**Gallus gallus MRI1 Methylthioribose-1-phosphate isomerase [A0A8V0XJU7]**

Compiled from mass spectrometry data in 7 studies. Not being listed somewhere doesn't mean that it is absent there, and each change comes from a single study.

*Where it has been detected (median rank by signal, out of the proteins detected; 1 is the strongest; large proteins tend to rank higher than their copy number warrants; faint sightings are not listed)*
* DT40 cells	rank 240 of 4100 (1 study)
* chondrogenic micromass culture	rank 700 of 5900 (1 study)
* liver	rank 1100 of 5300 (1 study)
* embryonic fibroblasts	rank 820 of 2300 (1 study)
* brain	rank 1400 of 6300 (1 study)
* midbrain	rank 1600 of 5800 (1 study)
* bursa of Fabricius (Gallus gallus with Reticuloendotheliosis virus)	rank 2100 of 5600 (1 study)

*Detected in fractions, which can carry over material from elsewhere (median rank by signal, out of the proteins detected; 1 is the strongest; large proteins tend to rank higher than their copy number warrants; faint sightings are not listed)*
* DT40 cells, chromatin	rank 130 of 4200 (1 study)

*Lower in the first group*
* chondrogenic micromass cultures from chicken embryonic limb bud chondroprogenitor cells | day 15 vs day 1 of chondrogenic culture | 3.7x (n=3)
* chondrogenic micromass cultures from chicken embryonic limb bud chondroprogenitor cells | day 6 vs day 1 of chondrogenic culture | 11x (n=3)